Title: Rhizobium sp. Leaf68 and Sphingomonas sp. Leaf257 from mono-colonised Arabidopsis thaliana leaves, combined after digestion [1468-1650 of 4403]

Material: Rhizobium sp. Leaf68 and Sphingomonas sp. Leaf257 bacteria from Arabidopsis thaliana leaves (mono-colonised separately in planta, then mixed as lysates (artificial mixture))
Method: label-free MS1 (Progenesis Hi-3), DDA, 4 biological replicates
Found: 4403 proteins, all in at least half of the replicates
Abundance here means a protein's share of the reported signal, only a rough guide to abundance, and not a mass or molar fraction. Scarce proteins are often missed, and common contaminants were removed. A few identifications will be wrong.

1736309.3.peg.1725 hypothetical protein from Sphingomonas sp. Leaf257; 80 ppm
1736231.3.peg.1602 Two-component system sensor histidine kinase from Rhizobium sp. Leaf68; 80 ppm
1736309.3.peg.1293 Zinc uptake regulation protein Zur from Sphingomonas sp. Leaf257; 79 ppm
1736309.3.peg.234 Succinylglutamic semialdehyde dehydrogenase (EC 1.2.1.71) from Sphingomonas sp. Leaf257; 79 ppm
1736309.3.peg.3115 Cystathionine beta-lyase (EC 4.4.1.8) from Sphingomonas sp. Leaf257; 79 ppm
1736309.3.peg.2813 Lycopene cyclase from Sphingomonas sp. Leaf257; 79 ppm
1736309.3.peg.398 ClpXP protease specificity-enhancing factor SspBalpha from Sphingomonas sp. Leaf257; 79 ppm
1736309.3.peg.2987 RIKEN cDNA 2310005O14 from Sphingomonas sp. Leaf257; 79 ppm
1736309.3.peg.4194 hypothetical protein from Sphingomonas sp. Leaf257; 78 ppm
1736309.3.peg.4161 Oligopeptidase A (EC 3.4.24.70) from Sphingomonas sp. Leaf257; 78 ppm
1736309.3.peg.2352 Protein QmcA (possibly involved in integral membrane quality control) from Sphingomonas sp. Leaf257; 78 ppm
1736231.3.peg.266 3-oxoacyl-[acyl-carrier-protein] synthase, KASII (EC 2.3.1.179) from Rhizobium sp. Leaf68; 78 ppm
1736231.3.peg.3407 Hypothetical transmembrane iron-regulated protein from Rhizobium sp. Leaf68; 78 ppm
1736231.3.peg.3616 RND efflux system, membrane fusion protein from Rhizobium sp. Leaf68; 78 ppm
1736231.3.peg.2403 Outer membrane lipoprotein Blc from Rhizobium sp. Leaf68; 77 ppm
1736309.3.peg.529 hypothetical protein from Sphingomonas sp. Leaf257; 77 ppm
1736231.3.peg.1688 Uncharacterized protein GguC from Rhizobium sp. Leaf68; 77 ppm
1736309.3.peg.3409 Porphobilinogen synthase (EC 4.2.1.24) from Sphingomonas sp. Leaf257; 77 ppm
1736231.3.peg.1948 Pyrophosphate-dependent fructose 6-phosphate-1-kinase (EC 2.7.1.90) from Rhizobium sp. Leaf68; 77 ppm
1736309.3.peg.185 LSU ribosomal protein L21p from Sphingomonas sp. Leaf257; 77 ppm
1736231.3.peg.3464 Orotidine 5'-phosphate decarboxylase (EC 4.1.1.23) from Rhizobium sp. Leaf68; 76 ppm
1736309.3.peg.2915 hypothetical protein from Sphingomonas sp. Leaf257; 76 ppm
1736309.3.peg.2953 TldD protein, part of TldE/TldD proteolytic complex from Sphingomonas sp. Leaf257; 76 ppm
1736231.3.peg.3936 Phosphoenolpyruvate carboxykinase from Rhizobium sp. Leaf68; 76 ppm
1736231.3.peg.2538 N-acetylmannosamine kinase (EC 2.7.1.60) from Rhizobium sp. Leaf68; 76 ppm
1736231.3.peg.1641 Urease accessory protein UreG from Rhizobium sp. Leaf68; 76 ppm
1736309.3.peg.3377 Xylulose kinase (EC 2.7.1.17) from Sphingomonas sp. Leaf257; 76 ppm
1736309.3.peg.875 N5-carboxyaminoimidazole ribonucleotide mutase (EC 5.4.99.18) from Sphingomonas sp. Leaf257; 76 ppm
1736231.3.peg.3303 Carbonic anhydrase, beta class (EC 4.2.1.1) from Rhizobium sp. Leaf68; 76 ppm
1736309.3.peg.3657 Anthranilate synthase, aminase component (EC 4.1.3.27) from Sphingomonas sp. Leaf257; 76 ppm
1736231.3.peg.4394 RND efflux system, membrane fusion protein from Rhizobium sp. Leaf68; 76 ppm
1736309.3.peg.3632 AMP nucleosidase (EC 3.2.2.4) from Sphingomonas sp. Leaf257; 76 ppm
1736231.3.peg.893 Cytochrome c oxidase polypeptide II (EC 1.9.3.1) from Rhizobium sp. Leaf68; 76 ppm
1736309.3.peg.1964 hypothetical protein from Sphingomonas sp. Leaf257; 75 ppm
1736231.3.peg.4131 3-demethylubiquinol 3-O-methyltransferase (EC 2.1.1.64) @ 2-polyprenyl-6-hydroxyphenyl methylase (EC 2.1.1.222) from Rhizobium sp. Leaf68; 75 ppm
1736309.3.peg.40 GTP-binding protein EngB from Sphingomonas sp. Leaf257; 75 ppm
1736309.3.peg.4074 hypothetical protein from Sphingomonas sp. Leaf257; 75 ppm
1736309.3.peg.1663 hypothetical protein from Sphingomonas sp. Leaf257; 74 ppm
1736231.3.peg.1971 Cell division protein FtsZ from Rhizobium sp. Leaf68; 74 ppm
1736309.3.peg.1054 FIG01423360: glycoside hydrolase from Sphingomonas sp. Leaf257; 74 ppm
1736309.3.peg.4129 hypothetical protein from Sphingomonas sp. Leaf257; 74 ppm
1736309.3.peg.1656 Glutaryl-7-ACA acylase from Sphingomonas sp. Leaf257; 74 ppm
1736309.3.peg.3368 3'(2'),5'-bisphosphate nucleotidase (EC 3.1.3.7) from Sphingomonas sp. Leaf257; 74 ppm
1736231.3.peg.961 ATP synthase F0 sector subunit b (EC 3.6.3.14) from Rhizobium sp. Leaf68; 74 ppm
1736231.3.peg.159 Aminomethyltransferase (glycine cleavage system T protein) (EC 2.1.2.10) from Rhizobium sp. Leaf68; 74 ppm
1736231.3.peg.412 Methylmalonyl-CoA epimerase (EC 5.1.99.1) @ Ethylmalonyl-CoA epimerase from Rhizobium sp. Leaf68; 74 ppm
1736309.3.peg.4245 hypothetical protein from Sphingomonas sp. Leaf257; 74 ppm
1736309.3.peg.3876 ATP-dependent DNA ligase (EC 6.5.1.1) LigC from Sphingomonas sp. Leaf257; 74 ppm
1736231.3.peg.3030 Phosphate starvation-inducible protein PhoH, predicted ATPase from Rhizobium sp. Leaf68; 73 ppm
1736309.3.peg.1934 hypothetical protein from Sphingomonas sp. Leaf257; 73 ppm
1736309.3.peg.1828 S-formylglutathione hydrolase (EC 3.1.2.12) from Sphingomonas sp. Leaf257; 73 ppm
1736231.3.peg.3963 ABC transporter, substrate-binding protein (cluster 5, nickel/peptides/opines) from Rhizobium sp. Leaf68; 73 ppm
1736231.3.peg.3207 Peptidase B (EC 3.4.11.23) from Rhizobium sp. Leaf68; 73 ppm
1736231.3.peg.654 Cold shock protein of CSP family from Rhizobium sp. Leaf68; 73 ppm
1736309.3.peg.3786 Histidyl-tRNA synthetase (EC 6.1.1.21) from Sphingomonas sp. Leaf257; 73 ppm
1736309.3.peg.453 hypothetical protein from Sphingomonas sp. Leaf257; 73 ppm
1736231.3.peg.2135 Ser-tRNA(Ala) deacylase @ Gly-tRNA(Ala) deacylase from Rhizobium sp. Leaf68; 73 ppm
1736309.3.peg.2732 Membrane fusion component of MSF-type tripartite multidrug efflux system from Sphingomonas sp. Leaf257; 72 ppm
1736231.3.peg.2924 hypothetical protein from Rhizobium sp. Leaf68; 72 ppm
1736309.3.peg.3796 (E)-4-hydroxy-3-methylbut-2-enyl-diphosphate synthase (flavodoxin) (EC 1.17.7.3) from Sphingomonas sp. Leaf257; 72 ppm
1736231.3.peg.4014 hypothetical protein from Rhizobium sp. Leaf68; 72 ppm
1736309.3.peg.2960 Hypothetical metal-binding enzyme, YcbL homolog from Sphingomonas sp. Leaf257; 72 ppm
1736309.3.peg.164 General secretion pathway protein G from Sphingomonas sp. Leaf257; 72 ppm
1736231.3.peg.908 3,4-dihydroxy-2-butanone 4-phosphate synthase (EC 4.1.99.12) / GTP cyclohydrolase II (EC 3.5.4.25) from Rhizobium sp. Leaf68; 72 ppm
1736231.3.peg.1966 UDP-N-acetylenolpyruvoylglucosamine reductase (EC 1.3.1.98) from Rhizobium sp. Leaf68; 72 ppm
1736231.3.peg.3637 Phosphomethylpyrimidine synthase ThiC (EC 4.1.99.17) from Rhizobium sp. Leaf68; 72 ppm
1736231.3.peg.2440 5'-nucleotidase SurE (EC 3.1.3.5) from Rhizobium sp. Leaf68; 72 ppm
1736309.3.peg.175 hypothetical protein from Sphingomonas sp. Leaf257; 72 ppm
1736231.3.peg.2409 YrbA protein from Rhizobium sp. Leaf68; 72 ppm
1736309.3.peg.3512 Sulfate and thiosulfate import ATP-binding protein CysA (EC 3.6.3.25) from Sphingomonas sp. Leaf257; 72 ppm
1736231.3.peg.4189 Succinoglycan biosynthesis transport protein exoP from Rhizobium sp. Leaf68; 71 ppm
1736309.3.peg.46 Membrane-bound lytic murein transglycosylase A from Sphingomonas sp. Leaf257; 71 ppm
1736231.3.peg.2013 HflK protein from Rhizobium sp. Leaf68; 71 ppm
1736309.3.peg.1285 Molybdenum ABC transporter, substrate-binding protein ModA from Sphingomonas sp. Leaf257; 71 ppm
1736231.3.peg.3756 3-isopropylmalate dehydratase large subunit (EC 4.2.1.33) from Rhizobium sp. Leaf68; 71 ppm
1736231.3.peg.1114 Flagellin protein FlaA from Rhizobium sp. Leaf68; 71 ppm
1736309.3.peg.507 Efflux ABC transporter, ATP-binding protein from Sphingomonas sp. Leaf257; 71 ppm
1736309.3.peg.3508 hypothetical protein from Sphingomonas sp. Leaf257; 71 ppm
1736309.3.peg.4204 Periplasmic aromatic aldehyde oxidoreductase, iron-sulfur subunit YagT from Sphingomonas sp. Leaf257; 71 ppm
1736231.3.peg.1601 FIG00450386: hypothetical protein from Rhizobium sp. Leaf68; 71 ppm
1736309.3.peg.178 Two-component system sensor histidine kinase from Sphingomonas sp. Leaf257; 71 ppm
1736309.3.peg.406 Uncharacterized amino acid permease, GabP family from Sphingomonas sp. Leaf257; 71 ppm
1736309.3.peg.141 hypothetical protein from Sphingomonas sp. Leaf257; 70 ppm
1736309.3.peg.3473 Transcriptional regulator from Sphingomonas sp. Leaf257; 70 ppm
1736231.3.peg.3337 Spermidine/putrescine import ABC transporter substrate-binding protein PotD (TC 3.A.1.11.1) from Rhizobium sp. Leaf68; 70 ppm
1736231.3.peg.396 3'-to-5' exoribonuclease RNase R from Rhizobium sp. Leaf68; 70 ppm
1736231.3.peg.2383 Amidohydrolase family protein from Rhizobium sp. Leaf68; 70 ppm
1736309.3.peg.3850 Class A beta-lactamase (EC 3.5.2.6) from Sphingomonas sp. Leaf257; 70 ppm
1736309.3.peg.3914 Dienelactone hydrolase family protein from Sphingomonas sp. Leaf257; 70 ppm
1736231.3.peg.4022 Mlr4813 protein from Rhizobium sp. Leaf68; 70 ppm
1736231.3.peg.1717 Cyclic-di-GMP-binding biofilm dispersal mediator protein from Rhizobium sp. Leaf68; 70 ppm
1736309.3.peg.3799 Endonuclease from Sphingomonas sp. Leaf257; 70 ppm
1736231.3.peg.633 4-hydroxy-tetrahydrodipicolinate synthase (EC 4.3.3.7) from Rhizobium sp. Leaf68; 69 ppm
1736309.3.peg.2204 hypothetical protein from Sphingomonas sp. Leaf257; 69 ppm
1736309.3.peg.4260 hypothetical protein from Sphingomonas sp. Leaf257; 69 ppm
1736309.3.peg.3854 Heparinase II/III-like from Sphingomonas sp. Leaf257; 69 ppm
1736231.3.peg.1162 Cobalt ABC transporter, substrate-binding protein CbtJ from Rhizobium sp. Leaf68; 69 ppm
1736309.3.peg.919 hypothetical protein from Sphingomonas sp. Leaf257; 69 ppm
1736309.3.peg.3030 glycosyl hydrolase from Sphingomonas sp. Leaf257; 69 ppm
1736231.3.peg.1268 Oxygen-insensitive NAD(P)H nitroreductase (EC 1.-.-.-) / Dihydropteridine reductase (EC 1.5.1.34) from Rhizobium sp. Leaf68; 69 ppm
1736231.3.peg.3520 Myo-inositol 2-dehydrogenase (EC 1.1.1.18) from Rhizobium sp. Leaf68; 69 ppm
1736231.3.peg.870 Mitochondrial processing peptidase-like protein (EC 3.4.24.64) from Rhizobium sp. Leaf68; 69 ppm
1736231.3.peg.2616 Sugar phosphate isomerases/epimerases from Rhizobium sp. Leaf68; 69 ppm
1736309.3.peg.3017 3-hydroxybutyryl-CoA dehydrogenase (EC 1.1.1.157) from Sphingomonas sp. Leaf257; 68 ppm
1736309.3.peg.1353 IncF plasmid conjugative transfer protein TraG from Sphingomonas sp. Leaf257; 68 ppm
1736231.3.peg.1777 Glutathione S-transferase, omega (EC 2.5.1.18) from Rhizobium sp. Leaf68; 68 ppm
1736309.3.peg.3703 hypothetical protein from Sphingomonas sp. Leaf257; 68 ppm
1736231.3.peg.975 2-dehydro-3-deoxyphosphogalactonate aldolase (EC 4.1.2.21) from Rhizobium sp. Leaf68; 68 ppm
1736309.3.peg.3219 hypothetical protein from Sphingomonas sp. Leaf257; 68 ppm
1736231.3.peg.811 L,D-transpeptidase from Rhizobium sp. Leaf68; 68 ppm
1736309.3.peg.3329 NAD synthetase (EC 6.3.1.5) / Glutamine amidotransferase chain of NAD synthetase from Sphingomonas sp. Leaf257; 68 ppm
1736231.3.peg.204 CBS domain protein from Rhizobium sp. Leaf68; 68 ppm
1736231.3.peg.128 Pyruvate dehydrogenase (quinone) (EC 1.2.5.1) from Rhizobium sp. Leaf68; 68 ppm
1736309.3.peg.738 Peptidyl-tRNA hydrolase (EC 3.1.1.29) from Sphingomonas sp. Leaf257; 68 ppm
1736231.3.peg.2043 Transcriptional regulator, AcrR family from Rhizobium sp. Leaf68; 68 ppm
1736231.3.peg.2015 HtrA protease/chaperone protein from Rhizobium sp. Leaf68; 68 ppm
1736231.3.peg.201 GTP cyclohydrolase I (EC 3.5.4.16) type 1 from Rhizobium sp. Leaf68; 68 ppm
1736231.3.peg.580 Colicin V production protein from Rhizobium sp. Leaf68; 67 ppm
1736309.3.peg.3217 Carboxyl-terminal protease (EC 3.4.21.102) from Sphingomonas sp. Leaf257; 67 ppm
1736309.3.peg.1740 from Sphingomonas sp. Leaf257; 67 ppm
1736309.3.peg.363 Pantoate--beta-alanine ligase (EC 6.3.2.1) from Sphingomonas sp. Leaf257; 67 ppm
1736231.3.peg.656 SSU ribosomal protein S21p from Rhizobium sp. Leaf68; 67 ppm
1736231.3.peg.2037 Pyridoxine 5'-phosphate synthase (EC 2.6.99.2) from Rhizobium sp. Leaf68; 67 ppm
1736309.3.peg.4157 3-phosphoshikimate 1-carboxyvinyltransferase (EC 2.5.1.19) from Sphingomonas sp. Leaf257; 67 ppm
1736309.3.peg.3120 hypothetical protein from Sphingomonas sp. Leaf257; 67 ppm
1736231.3.peg.989 Uncharacterized protein, Bsl7517 homolog from Rhizobium sp. Leaf68; 67 ppm
1736231.3.peg.1092 Histidinol dehydrogenase (EC 1.1.1.23) from Rhizobium sp. Leaf68; 67 ppm
1736309.3.peg.2767 hypothetical protein from Sphingomonas sp. Leaf257; 67 ppm
1736231.3.peg.2846 Periplasmic aromatic aldehyde oxidoreductase, molybdenum binding subunit YagR from Rhizobium sp. Leaf68; 67 ppm
1736231.3.peg.551 Periplasmic chaperone and peptidyl-prolyl cis-trans isomerase of outer membrane proteins SurA (EC 5.2.1.8) from Rhizobium sp. Leaf68; 67 ppm
1736231.3.peg.2134 Transcriptional regulator, AsnC family from Rhizobium sp. Leaf68; 67 ppm
1736231.3.peg.661 AMP nucleosidase (EC 3.2.2.4) from Rhizobium sp. Leaf68; 67 ppm
1736309.3.peg.1979 Intracellular PHB depolymerase from Sphingomonas sp. Leaf257; 66 ppm
1736231.3.peg.2026 Acetolactate synthase small subunit (EC 2.2.1.6) from Rhizobium sp. Leaf68; 66 ppm
1736231.3.peg.1253 Glutamyl-tRNA synthetase (EC 6.1.1.17) @ Glutamyl-tRNA(Gln) synthetase (EC 6.1.1.24) from Rhizobium sp. Leaf68; 66 ppm
1736309.3.peg.1482 NADPH-dependent FMN reductase family protein from Sphingomonas sp. Leaf257; 66 ppm
1736309.3.peg.2424 Prolyl endopeptidase (EC 3.4.21.26) from Sphingomonas sp. Leaf257; 66 ppm
1736309.3.peg.488 hypothetical protein from Sphingomonas sp. Leaf257; 66 ppm
1736309.3.peg.1998 hypothetical protein from Sphingomonas sp. Leaf257; 66 ppm
1736231.3.peg.3057 Heat-inducible transcription repressor HrcA from Rhizobium sp. Leaf68; 66 ppm
1736231.3.peg.625 Guanosine-3',5'-bis(diphosphate) 3'-pyrophosphohydrolase (EC 3.1.7.2) / GTP pyrophosphokinase (EC 2.7.6.5), (p)ppGpp synthetase II from Rhizobium sp. Leaf68; 66 ppm
1736309.3.peg.319 Dihydroneopterin aldolase (EC 4.1.2.25) from Sphingomonas sp. Leaf257; 66 ppm
1736231.3.peg.90 CTP synthase (EC 6.3.4.2) from Rhizobium sp. Leaf68; 66 ppm
1736309.3.peg.527 Threonine-synthase-like protein 2 from Sphingomonas sp. Leaf257; 66 ppm
1736309.3.peg.3837 SAM-dependent methyltransferase from Sphingomonas sp. Leaf257; 66 ppm
1736309.3.peg.2432 protein of unknown function DUF885 from Sphingomonas sp. Leaf257; 66 ppm
1736309.3.peg.777 DNA ligase (NAD(+)) (EC 6.5.1.2) from Sphingomonas sp. Leaf257; 66 ppm
1736309.3.peg.2213 dTDP-4-dehydrorhamnose reductase (EC 1.1.1.133) from Sphingomonas sp. Leaf257; 66 ppm
1736231.3.peg.3595 Acyl-CoA dehydrogenase from Rhizobium sp. Leaf68; 65 ppm
1736231.3.peg.2250 hypothetical protein from Rhizobium sp. Leaf68; 65 ppm
1736309.3.peg.2357 4-hydroxythreonine-4-phosphate dehydrogenase (EC 1.1.1.262) from Sphingomonas sp. Leaf257; 65 ppm
1736309.3.peg.2376 Lipoyl synthase (EC 2.8.1.8) from Sphingomonas sp. Leaf257; 65 ppm
1736231.3.peg.362 Oxidoreductase, short-chain dehydrogenase/reductase family from Rhizobium sp. Leaf68; 65 ppm
1736309.3.peg.3539 Transcription-repair coupling factor from Sphingomonas sp. Leaf257; 65 ppm
1736231.3.peg.3913 DNA gyrase subunit B (EC 5.99.1.3) from Rhizobium sp. Leaf68; 65 ppm
1736309.3.peg.420 GTP-binding protein Era from Sphingomonas sp. Leaf257; 65 ppm
1736231.3.peg.1865 GDP-mannose 4,6-dehydratase (EC 4.2.1.47) from Rhizobium sp. Leaf68; 65 ppm
1736231.3.peg.1541 Cell division coordinator CpoB from Rhizobium sp. Leaf68; 65 ppm
1736231.3.peg.4403 Biosynthetic Aromatic amino acid aminotransferase beta (EC 2.6.1.57) @ Histidinol-phosphate aminotransferase (EC 2.6.1.9) from Rhizobium sp. Leaf68; 65 ppm
1736231.3.peg.528 lignin beta-ether hydrolase from Rhizobium sp. Leaf68; 65 ppm
1736231.3.peg.1454 Glutamate synthase from Rhizobium sp. Leaf68; 65 ppm
1736309.3.peg.2562 Gluconolactonase (EC 3.1.1.17) from Sphingomonas sp. Leaf257; 65 ppm
1736231.3.peg.3842 Two-component transcriptional response regulator, LuxR family from Rhizobium sp. Leaf68; 64 ppm
1736231.3.peg.2400 Hydrolase SMc00528, alpha/beta fold family from Rhizobium sp. Leaf68; 64 ppm
1736309.3.peg.2493 Acetate permease ActP (cation/acetate symporter) from Sphingomonas sp. Leaf257; 64 ppm
1736309.3.peg.399 Imidazoleglycerol-phosphate dehydratase (EC 4.2.1.19) from Sphingomonas sp. Leaf257; 64 ppm
1736231.3.peg.4128 Glutaredoxin 3 (Grx2) from Rhizobium sp. Leaf68; 64 ppm
1736309.3.peg.4054 Outer membrane protein from Sphingomonas sp. Leaf257; 64 ppm
1736309.3.peg.3851 DNA polymerase I (EC 2.7.7.7) from Sphingomonas sp. Leaf257; 64 ppm
1736309.3.peg.2722 Putative large secreted protein SCO0341 from Sphingomonas sp. Leaf257; 64 ppm
1736231.3.peg.2589 ABC transporter, substrate-binding protein (cluster 8, B12/iron complex) from Rhizobium sp. Leaf68; 64 ppm
1736309.3.peg.1249 Membrane-bound lytic murein transglycosylase B from Sphingomonas sp. Leaf257; 64 ppm
1736231.3.peg.4188 D-3-phosphoglycerate dehydrogenase (EC 1.1.1.95) from Rhizobium sp. Leaf68; 64 ppm
1736231.3.peg.419 NADH-ubiquinone oxidoreductase chain J (EC 1.6.5.3) from Rhizobium sp. Leaf68; 64 ppm
1736231.3.peg.804 Uncharacterized protein YjgR from Rhizobium sp. Leaf68; 64 ppm
1736231.3.peg.3949 L,D-transpeptidase from Rhizobium sp. Leaf68; 64 ppm
1736231.3.peg.2088 LSU ribosomal protein L29p (L35e) from Rhizobium sp. Leaf68; 63 ppm
1736309.3.peg.2991 Multidomain signal transduction protein including CheB-like methylesterase, CheR-like methyltransferase and BaeS-like histidine kinase from Sphingomonas sp. Leaf257; 63 ppm
1736231.3.peg.4439 Arginase (EC 3.5.3.1) from Rhizobium sp. Leaf68; 63 ppm
1736309.3.peg.2373 Ribonuclease D (EC 3.1.26.3) from Sphingomonas sp. Leaf257; 63 ppm
1736231.3.peg.3837 from Rhizobium sp. Leaf68; 63 ppm
1736309.3.peg.842 hypothetical protein from Sphingomonas sp. Leaf257; 63 ppm
1736231.3.peg.2498 Fructose-bisphosphate aldolase class II (EC 4.1.2.13) from Rhizobium sp. Leaf68; 63 ppm